Proximity partners of BLK kinase in human KBM7 cells by miniTurbo BioID

BLK, a B-lymphoid Src-family tyrosine kinase that is anchored to membranes by N-terminal myristoylation, was fused to miniTurbo and introduced by lentivirus into the near-haploid human myeloid leukaemia line KBM7. After DMSO treatment with biotin for one hour, biotinylated neighbours were captured on streptavidin and compared with a GFP–miniTurbo control.

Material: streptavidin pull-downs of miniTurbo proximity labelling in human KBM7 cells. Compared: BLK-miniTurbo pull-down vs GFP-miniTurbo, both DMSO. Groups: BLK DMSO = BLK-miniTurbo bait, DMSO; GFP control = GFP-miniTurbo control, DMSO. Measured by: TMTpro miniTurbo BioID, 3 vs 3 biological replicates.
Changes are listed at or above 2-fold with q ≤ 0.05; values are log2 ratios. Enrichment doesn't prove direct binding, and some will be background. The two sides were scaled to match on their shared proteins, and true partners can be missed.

Of 1581 proteins tested, 41 were enriched.

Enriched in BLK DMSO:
symbol	description	log2_fold_change	same_direction_in
BLK	Tyrosine-protein kinase Blk	+5.3	3/3
ATP6AP1	V-type proton ATPase subunit S1	+2.3	3/3
JAM3	Junctional adhesion molecule C	+2.0	3/3
LAT2	Linker for activation of T-cells family member 2	+1.7	3/3
RRP1	Ribosomal RNA processing protein 1 homolog A	+1.6	3/3
MCAM	Cell surface glycoprotein MUC18	+1.6	3/3
SIGLEC12	Sialic acid-binding Ig-like lectin 12	+1.4	3/3
RFTN1	Raftlin	+1.4	3/3
PGRMC1	Membrane-associated progesterone receptor component 1	+1.4	3/3
CD4	T-cell surface glycoprotein CD4	+1.4	3/3
RPL17	Large ribosomal subunit protein uL22	+1.3	3/3
ITGB1	Integrin beta-1	+1.3	3/3
RPS8	Small ribosomal subunit protein eS8	+1.3	3/3
SNAP23	Synaptosomal-associated protein 23	+1.3	3/3
RRP12	RRP12-like protein	+1.3	3/3
RPS26	Small ribosomal subunit protein eS26	+1.3	3/3
MORF4L1	Mortality factor 4-like protein 1	+1.3	3/3
NOP58	Nucleolar protein 58	+1.3	3/3
RPS6	Small ribosomal subunit protein eS6	+1.2	3/3
NECTIN2	Nectin-2	+1.2	3/3
NAMPT	Nicotinamide phosphoribosyltransferase	+1.2	3/3
LAMTOR1	Ragulator complex protein LAMTOR1	+1.2	3/3
RPS24	Small ribosomal subunit protein eS24	+1.2	3/3
VTI1B	Vesicle transport through interaction with t-SNAREs homolog 1B	+1.2	3/3
PSMC1	26S proteasome regulatory subunit 4	+1.2	3/3
ITGB2	Integrin beta-2	+1.2	3/3
RPL34	Large ribosomal subunit protein eL34	+1.1	3/3
NOP56	Nucleolar protein 56	+1.1	3/3
SNRPD1	Small nuclear ribonucleoprotein Sm D1	+1.1	3/3
SRSF1	Serine/arginine-rich splicing factor 1	+1.1	3/3
H3C15	Histone H3.2	+1.1	3/3
KRR1	KRR1 small subunit processome component homolog	+1.0	3/3
UTP20	Small subunit processome component 20 homolog	+1.0	3/3
HEATR1	HEAT repeat-containing protein 1	+1.0	3/3
NOC4L	Nucleolar complex protein 4 homolog	+1.0	3/3
ATP8B4	Probable phospholipid-transporting ATPase IM	+1.0	3/3
PPAN	Suppressor of SWI4 1 homolog	+1.0	3/3
RPL15	Large ribosomal subunit protein eL15	+1.0	3/3
DHX30	ATP-dependent RNA helicase DHX30	+1.0	3/3
FTSJ3	pre-rRNA 2'-O-ribose RNA methyltransferase FTSJ3	+1.0	3/3
SCD	Stearoyl-CoA desaturase	+1.0	3/3

Enriched neighbours include membrane and raft-associated proteins such as LAT2, raftlin, integrins beta-1 and beta-2, CD4 and SNAP23. Ribosomal and nucleolar proteins appear at modest enrichment and may partly reflect background labelling rather than specific proximity.